## cpt-1 (carnitine O-palmitoyltransferase) in Caenorhabditis elegans

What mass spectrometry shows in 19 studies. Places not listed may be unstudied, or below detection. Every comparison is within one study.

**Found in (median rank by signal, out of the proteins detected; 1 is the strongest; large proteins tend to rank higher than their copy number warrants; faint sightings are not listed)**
* whole animal | no. 1400 of 5500 (2 studies, 1100 to 1600)
* adult worm | no. 890 of 1900 (1 study)
* young adult | no. 1500 of 5200 (2 studies, 1200 to 1800)
* whole body | no. 1500 of 5100 (4 studies, 1100 to 2000)
* whole organism | no. 1500 of 4100 (6 studies, 1300 to 2800)
* dauer larva | no. 1400 of 3100 (1 study)
* larva | no. 1700 of 3300 (1 study)
* intestine | no. 1500 of 2100 (1 study)

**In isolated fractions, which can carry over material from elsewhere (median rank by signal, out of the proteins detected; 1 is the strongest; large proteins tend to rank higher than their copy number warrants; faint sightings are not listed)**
* whole animal, insoluble fraction | no. 900 of 3900 (1 study)
* whole animal, polysomes | no. 800 of 2900 (1 study)

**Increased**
* single whole adult Caenorhabditis elegans worms | adult day 10 vs adult day 1 | 4.8x (n=10)
* single whole adult Caenorhabditis elegans worms | adult day 5 vs adult day 1 | 2.1x (n=11)
* single whole adult Caenorhabditis elegans worms | adult day 10 vs adult day 5 | 2.2x (n=10)
* insoluble protein aggregates from Caenorhabditis elegans | day 6 vs day 0, wild type | 2.3x (n=3)
* whole adult C. elegans worms | day 15 vs day 1 of adulthood, wild type | 1.6x (n=4)

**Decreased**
* soluble fraction of lysate from non-synchronized hsp-17 deletion Caenorhabditis elegans heated at 37 °C | added Hsp17 vs no added chaperone | 1.6x (n=4)
* soluble fraction of lysate from non-synchronized hsp-17 deletion Caenorhabditis elegans heated at 37 °C | added Sip1 vs no added chaperone | 1.7x (n=4)
* whole adult C. elegans worms | daf-2(e1370) vs wild type, both at day 15 of adulthood | 1.9x (n=4)

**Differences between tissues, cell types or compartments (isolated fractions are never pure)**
* Caenorhabditis elegans | gonad vs intestine, single-worm tissue | quantified only in intestine, 1 worm (n=6)
* Caenorhabditis elegans | gonad vs intestine, tissue pooled from five worms | quantified only in intestine, 5 worms (n=4)